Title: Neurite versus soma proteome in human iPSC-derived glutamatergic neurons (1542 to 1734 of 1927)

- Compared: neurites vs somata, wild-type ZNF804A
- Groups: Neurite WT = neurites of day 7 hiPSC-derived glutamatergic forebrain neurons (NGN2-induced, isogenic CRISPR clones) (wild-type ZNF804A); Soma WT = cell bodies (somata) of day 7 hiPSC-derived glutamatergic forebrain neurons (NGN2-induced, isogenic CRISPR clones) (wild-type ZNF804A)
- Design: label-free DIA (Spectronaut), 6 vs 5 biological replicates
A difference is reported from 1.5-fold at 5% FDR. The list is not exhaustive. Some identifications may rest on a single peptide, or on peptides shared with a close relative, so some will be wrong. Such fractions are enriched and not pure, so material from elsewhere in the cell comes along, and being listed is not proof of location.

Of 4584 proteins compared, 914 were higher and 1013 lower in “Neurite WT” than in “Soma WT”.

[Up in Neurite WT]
- PTPN11, Tyrosine-protein phosphatase non-receptor type 11 — 1.6×, 6/6 agree
- ESYT2, Extended synaptotagmin-2 — 1.6×, 6/6 agree
- ATP1B3, Sodium/potassium-transporting ATPase subunit beta-3 — 1.6×, 6/6 agree
- CAPN1, Calpain-1 catalytic subunit — 1.6×, 6/6 agree
- HSP90AB4P, Putative heat shock protein HSP 90-beta 4 — 1.6×, 6/6 agree
- RSU1, Ras suppressor protein 1 — 1.6×, 6/6 agree
- INPP5F, Phosphatidylinositide phosphatase SAC2 — 1.6×, 6/6 agree
- DIP2C, Disco-interacting protein 2 homolog C — 1.6×, 6/6 agree
- LRSAM1, E3 ubiquitin-protein ligase LRSAM1 — 1.6×, 6/6 agree
- PGK1, Phosphoglycerate kinase 1 — 1.6×, 6/6 agree
- VCL, Vinculin — 1.6×, 6/6 agree
- PPP2CB/PPP2CA, Serine/threonine-protein phosphatase 2A catalytic subunit beta isoform — 1.6×, 6/6 agree
- COPS2, COP9 signalosome complex subunit 2 — 1.6×, 6/6 agree
- AP1B1, AP-1 complex subunit beta-1 — 1.6×, 6/6 agree
- PPP1R12A, Protein phosphatase 1 regulatory subunit 12A — 1.6×, 6/6 agree
- DAAM1, Disheveled-associated activator of morphogenesis 1 — 1.6×, 6/6 agree
- CTNNB1, Catenin beta-1 — 1.6×, 6/6 agree
- PLCB4, 1-phosphatidylinositol 4,5-bisphosphate phosphodiesterase — 1.6×, 6/6 agree
- DPP3, Dipeptidyl peptidase 3 — 1.6×, 6/6 agree
- PKM, Pyruvate kinase PKM — 1.6×, 6/6 agree
- HECW2, E3 ubiquitin-protein ligase HECW2 — 1.6×, 6/6 agree
- MYO5A, Unconventional myosin-Va — 1.6×, 6/6 agree
- CCNY, Cyclin-Y — 1.6×, 6/6 agree
- YWHAQ, 14-3-3 protein theta — 1.6×, 6/6 agree
- CCDC6, Coiled-coil domain-containing protein 6 — 1.6×, 6/6 agree
- WDFY3, WD repeat and FYVE domain-containing protein 3 — 1.6×, 6/6 agree
- SESTD1, SEC14 domain and spectrin repeat-containing protein 1 — 1.6×, 6/6 agree
- HS1BP3, HCLS1-binding protein 3 — 1.6×, 6/6 agree
- YWHAG, 14-3-3 protein gamma — 1.6×, 6/6 agree
- RNPEP, Aminopeptidase B — 1.6×, 6/6 agree
- GSN, Gelsolin — 1.6×, 6/6 agree
- AARSD1, Alanyl-tRNA editing protein Aarsd1 — 1.6×, 6/6 agree
- GPRIN3, G protein-regulated inducer of neurite outgrowth 3 — 1.6×, 6/6 agree
- GNA13, Guanine nucleotide-binding protein subunit alpha-13 — 1.6×, 6/6 agree
- AP2B1, AP-2 complex subunit beta — 1.6×, 6/6 agree
- OXSR1, Serine/threonine-protein kinase OSR1 — 1.6×, 6/6 agree
- MYADM, Myeloid-associated differentiation marker — 1.6×, 6/6 agree
- APEH, Acylamino-acid-releasing enzyme — 1.6×, 6/6 agree
- PDCD6, Programmed cell death protein 6 — 1.6×, 6/6 agree
- GSTM2, Glutathione S-transferase Mu 2 — 1.6×, 6/6 agree
- GAPDH, Glyceraldehyde-3-phosphate dehydrogenase — 1.6×, 6/6 agree
- CDC34, Ubiquitin-conjugating enzyme E2 R1 — 1.6×, 6/6 agree
- EIF2B1, Translation initiation factor eIF2B subunit alpha — 1.6×, 6/6 agree
- GABARAPL2, Gamma-aminobutyric acid receptor-associated protein-like 2 — 1.6×, 6/6 agree
- GLIPR2, Golgi-associated plant pathogenesis-related protein 1 — 1.6×, 6/6 agree
- CTPS1, CTP synthase 1 — 1.6×, 6/6 agree
- ALDOA, Fructose-bisphosphate aldolase A — 1.6×, 6/6 agree
- MYO18A, Unconventional myosin-XVIIIa — 1.6×, 6/6 agree
- COPS5, COP9 signalosome complex subunit 5 — 1.6×, 6/6 agree
- ITSN1, Intersectin-1 — 1.6×, 6/6 agree
- KBTBD11, Kelch repeat and BTB domain-containing protein 11 — 1.6×, 6/6 agree
- SEPTIN7, Septin-7 — 1.6×, 5/6 agree
- IGSF3, Immunoglobulin superfamily member 3 — 1.6×, 6/6 agree
- CCDC124, Coiled-coil domain-containing protein 124 — 1.6×, 6/6 agree
- SMG1, Serine/threonine-protein kinase SMG1 — 1.6×, 6/6 agree
- AGAP1, Arf-GAP with GTPase, ANK repeat and PH domain-containing protein 1 — 1.6×, 6/6 agree
- ITPA, Inosine triphosphate pyrophosphatase — 1.6×, 6/6 agree
- NOS1AP, Carboxyl-terminal PDZ ligand of neuronal nitric oxide synthase protein — 1.6×, 6/6 agree
- PEX5, Peroxisomal targeting signal 1 receptor — 1.6×, 6/6 agree
- CKB, Creatine kinase B-type — 1.6×, 6/6 agree
- RUFY3, Protein RUFY3 — 1.6×, 6/6 agree
- EPB41L3, Band 4.1-like protein 3 — 1.6×, 6/6 agree
- CRABP1, Cellular retinoic acid-binding protein 1 — 1.6×, 5/6 agree
- PALM, Paralemmin-1 — 1.6×, 6/6 agree
- PLCG1, 1-phosphatidylinositol 4,5-bisphosphate phosphodiesterase gamma-1 — 1.6×, 6/6 agree
- KCTD12, BTB/POZ domain-containing protein KCTD12 — 1.6×, 6/6 agree
- ATP2B1, Plasma membrane calcium-transporting ATPase 1 — 1.6×, 6/6 agree
- PTPN23, Tyrosine-protein phosphatase non-receptor type 23 — 1.6×, 6/6 agree
- MTMR6, Phosphatidylinositol-3,5-bisphosphate 3-phosphatase MTMR6 — 1.6×, 6/6 agree
- STAM2, Signal transducing adapter molecule 2 — 1.6×, 5/6 agree
- SPG21, Maspardin — 1.6×, 6/6 agree
- NBEA, Neurobeachin — 1.6×, 6/6 agree
- PITPNB, Phosphatidylinositol transfer protein beta isoform — 1.6×, 6/6 agree
- PRKCI, Protein kinase C iota type — 1.6×, 6/6 agree
- PBDC1, Protein PBDC1 — 1.6×, 6/6 agree
- NAPA, Alpha-soluble NSF attachment protein — 1.6×, 6/6 agree
- GALK1, Galactokinase — 1.6×, 6/6 agree
- AMPD2, AMP deaminase 2 — 1.6×, 6/6 agree
- SERPINB9, Serpin B9 — 1.6×, 5/6 agree
- IPO5, Importin-5 — 1.6×, 6/6 agree
- DIS3L2, DIS3-like exonuclease 2 — 1.6×, 6/6 agree
- RAB3GAP1, Rab3 GTPase-activating protein catalytic subunit — 1.6×, 6/6 agree
- KLC1, Kinesin light chain 1 — 1.6×, 6/6 agree
- AP1M1, AP-1 complex subunit mu-1 — 1.6×, 6/6 agree
- NHERF1, Na(+)/H(+) exchange regulatory cofactor NHE-RF1 — 1.6×, 6/6 agree
- GSK3A, Glycogen synthase kinase-3 alpha — 1.6×, 6/6 agree
- SKIC2, Superkiller complex protein 2 — 1.6×, 6/6 agree
- CEP170, Centrosomal protein of 170 kDa — 1.5×, 6/6 agree
- TXNRD1, Thioredoxin reductase 1, cytoplasmic — 1.5×, 6/6 agree
- VPS33B, Vacuolar protein sorting-associated protein 33B — 1.5×, 6/6 agree
- REM2, GTP-binding protein REM 2 — 1.5×, 5/6 agree
- AK1, Adenylate kinase isoenzyme 1 — 1.5×, 6/6 agree
- SRCIN1, SRC kinase signaling inhibitor 1 — 1.5×, 6/6 agree
- PRRT2, Proline-rich transmembrane protein 2 — 1.5×, 6/6 agree
- OSBP, Oxysterol-binding protein 1 — 1.5×, 6/6 agree
- FLNC, Filamin-C — 1.5×, 6/6 agree
- TIPRL, TIP41-like protein — 1.5×, 6/6 agree

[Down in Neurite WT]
- H2BC20P/H2BC19P, Putative histone H2B type 2-C — 1.8×, 5/6 agree
- COX5B, Cytochrome c oxidase subunit 5B, mitochondrial — 1.8×, 5/6 agree
- QARS1, Glutamine--tRNA ligase — 1.8×, 6/6 agree
- APEX1, DNA repair nuclease/redox regulator APEX1 — 1.8×, 6/6 agree
- PLOD1, Procollagen-lysine,2-oxoglutarate 5-dioxygenase 1 — 1.8×, 6/6 agree
- CEND1, Cell cycle exit and neuronal differentiation protein 1 — 1.8×, 6/6 agree
- HSD17B8, (3R)-3-hydroxyacyl-CoA dehydrogenase — 1.8×, 6/6 agree
- FARSA, Phenylalanine--tRNA ligase alpha subunit — 1.8×, 6/6 agree
- LARP4B, La-related protein 4B — 1.8×, 6/6 agree
- XPNPEP3, Xaa-Pro aminopeptidase 3 — 1.8×, 6/6 agree
- LIPA, Lysosomal acid lipase/cholesteryl ester hydrolase — 1.8×, 5/6 agree
- DNAJC8, DnaJ homolog subfamily C member 8 — 1.8×, 5/6 agree
- PPP4R3A, Serine/threonine-protein phosphatase 4 regulatory subunit 3A — 1.8×, 6/6 agree
- TRAP1, Heat shock protein 75 kDa, mitochondrial — 1.8×, 6/6 agree
- PUS7, Pseudouridylate synthase 7 homolog — 1.8×, 6/6 agree
- SREK1, Splicing regulatory glutamine/lysine-rich protein 1 — 1.8×, 6/6 agree
- YEATS4, YEATS domain-containing protein 4 — 1.8×, 6/6 agree
- PHRF1, PHD and RING finger domain-containing protein 1 — 1.8×, 6/6 agree
- RFC4, Replication factor C subunit 4 — 1.8×, 6/6 agree
- MRPS11, Small ribosomal subunit protein uS11m — 1.8×, 6/6 agree
- PDHX, Pyruvate dehydrogenase protein X component, mitochondrial — 1.8×, 5/6 agree
- SLC25A5, ADP/ATP translocase 2 — 1.8×, 6/6 agree
- NOLC1, Nucleolar and coiled-body phosphoprotein 1 — 1.8×, 5/6 agree
- MRPL43, Large ribosomal subunit protein mL43 — 1.8×, 6/6 agree
- HNRNPR, Heterogeneous nuclear ribonucleoprotein R — 1.8×, 6/6 agree
- LRRC59, Leucine-rich repeat-containing protein 59 — 1.8×, 6/6 agree
- DNAJC3, DnaJ homolog subfamily C member 3 — 1.8×, 6/6 agree
- SLC36A1, Proton-coupled amino acid transporter 1 — 1.8×, 5/6 agree
- DHX16, Pre-mRNA-splicing factor ATP-dependent RNA helicase DHX16 — 1.8×, 6/6 agree
- SLC25A4, ADP/ATP translocase 1 — 1.8×, 6/6 agree
- PLA2G15, Lysosomal phospholipase A and acyltransferase — 1.8×, 6/6 agree
- ANP32A, Acidic leucine-rich nuclear phosphoprotein 32 family member A — 1.8×, 6/6 agree
- KDM1A, Lysine-specific histone demethylase 1A — 1.8×, 6/6 agree
- WDR70, WD repeat-containing protein 70 — 1.8×, 6/6 agree
- ACAD9, Complex I assembly factor ACAD9, mitochondrial — 1.8×, 6/6 agree
- CPVL, Probable serine carboxypeptidase CPVL — 1.8×, 5/6 agree
- PCCB, Propionyl-CoA carboxylase beta chain, mitochondrial — 1.8×, 6/6 agree
- TMED7, Transmembrane emp24 domain-containing protein 7 — 1.8×, 6/6 agree
- AIMP1, Aminoacyl tRNA synthase complex-interacting multifunctional protein 1 — 1.8×, 6/6 agree
- TMED10, Transmembrane emp24 domain-containing protein 10 — 1.8×, 6/6 agree
- AASS, Alpha-aminoadipic semialdehyde synthase, mitochondrial — 1.8×, 6/6 agree
- LMAN2, Vesicular integral-membrane protein VIP36 — 1.8×, 6/6 agree
- RMDN3, Regulator of microtubule dynamics protein 3 — 1.8×, 6/6 agree
- TXNDC5, Thioredoxin domain-containing protein 5 — 1.8×, 6/6 agree
- ACAD8, Isobutyryl-CoA dehydrogenase, mitochondrial — 1.8×, 6/6 agree
- AKAP1, A-kinase anchor protein 1, mitochondrial — 1.8×, 6/6 agree
- PNPT1, Polyribonucleotide nucleotidyltransferase 1, mitochondrial — 1.8×, 6/6 agree
- CCDC160, Coiled-coil domain-containing protein 160 — 1.8×, 6/6 agree
- PDE4DIP, Myomegalin — 1.8×, 6/6 agree
- STAU2, Double-stranded RNA-binding protein Staufen homolog 2 — 1.8×, 6/6 agree
- KDM3B, Lysine-specific demethylase 3B — 1.8×, 6/6 agree
- GLDC, Glycine dehydrogenase (decarboxylating), mitochondrial — 1.8×, 6/6 agree
- GALNT1, Polypeptide N-acetylgalactosaminyltransferase 1 — 1.8×, 6/6 agree
- PUS1, Pseudouridylate synthase 1 homolog — 1.8×, 6/6 agree
- EPRS1, Bifunctional glutamate/proline--tRNA ligase — 1.8×, 6/6 agree
- ACADM, Medium-chain specific acyl-CoA dehydrogenase, mitochondrial — 1.8×, 6/6 agree
- SEC13, Protein SEC13 homolog — 1.8×, 6/6 agree
- HMGB3, High mobility group protein B3 — 1.8×, 6/6 agree
- RBM22, Pre-mRNA-splicing factor RBM22 — 1.8×, 6/6 agree
- IGF2BP1, Insulin-like growth factor 2 mRNA-binding protein 1 — 1.8×, 6/6 agree
- LAMP1, Lysosome-associated membrane glycoprotein 1 — 1.7×, 6/6 agree
- SF1, Splicing factor 1 — 1.7×, 5/6 agree
- RNPS1, RNA-binding protein with serine-rich domain 1 — 1.7×, 6/6 agree
- NACAD, NAC-alpha domain-containing protein 1 — 1.7×, 6/6 agree
- GDAP1, Ganglioside-induced differentiation-associated protein 1 — 1.7×, 6/6 agree
- HSPE1-MOB4, 10 kDa heat shock protein, mitochondrial — 1.7×, 6/6 agree
- LRPPRC, Leucine-rich PPR motif-containing protein, mitochondrial — 1.7×, 6/6 agree
- DLAT, Dihydrolipoyllysine-residue acetyltransferase component of pyruvate dehydrogenase complex, mitochondrial — 1.7×, 6/6 agree
- CLPP, ATP-dependent Clp protease proteolytic subunit, mitochondrial — 1.7×, 6/6 agree
- PABPC4, Polyadenylate-binding protein 4 — 1.7×, 6/6 agree
- TMEM65, Transmembrane protein 65 — 1.7×, 6/6 agree
- TIMM22, Mitochondrial import inner membrane translocase subunit Tim22 — 1.7×, 6/6 agree
- SETMAR, Histone-lysine N-methyltransferase SETMAR — 1.7×, 6/6 agree
- HEXB, Beta-hexosaminidase subunit beta — 1.7×, 6/6 agree
- MRPL37, Large ribosomal subunit protein mL37 — 1.7×, 5/6 agree
- RPS25, Small ribosomal subunit protein eS25 — 1.7×, 6/6 agree
- PLBD2, Putative phospholipase B-like 2 — 1.7×, 6/6 agree
- HNRNPH2, Heterogeneous nuclear ribonucleoprotein H2 — 1.7×, 6/6 agree
- NDUFC2, NADH dehydrogenase [ubiquinone] 1 subunit C2 — 1.7×, 6/6 agree
- STAU1, Double-stranded RNA-binding protein Staufen homolog 1 — 1.7×, 6/6 agree
- FTL, Ferritin light chain — 1.7×, 6/6 agree
- NDUFV2, NADH dehydrogenase [ubiquinone] flavoprotein 2, mitochondrial — 1.7×, 6/6 agree
- PRMT3, Protein arginine N-methyltransferase 3 — 1.7×, 6/6 agree
- HSP90B1, Endoplasmin — 1.7×, 6/6 agree
- SERBP1, SERPINE1 mRNA-binding protein 1 — 1.7×, 6/6 agree
- RNF20, E3 ubiquitin-protein ligase BRE1A — 1.7×, 6/6 agree
- DERPC, Decreased expression in renal and prostate cancer protein — 1.7×, 6/6 agree
- STT3A, Dolichyl-diphosphooligosaccharide--protein glycosyltransferase subunit STT3A — 1.7×, 6/6 agree
- GALC, Galactocerebrosidase — 1.7×, 5/6 agree
- NUP188, Nucleoporin NUP188 — 1.7×, 6/6 agree
- LAMTOR1, Ragulator complex protein LAMTOR1 — 1.7×, 6/6 agree
- CYB5R1, NADH-cytochrome b5 reductase 1 — 1.7×, 6/6 agree
- SMU1, WD40 repeat-containing protein SMU1 — 1.7×, 6/6 agree
- ETFB, Electron transfer flavoprotein subunit beta — 1.7×, 6/6 agree
- IGF2BP2, Insulin-like growth factor 2 mRNA-binding protein 2 — 1.7×, 6/6 agree
- ALYREF, THO complex subunit 4 — 1.7×, 6/6 agree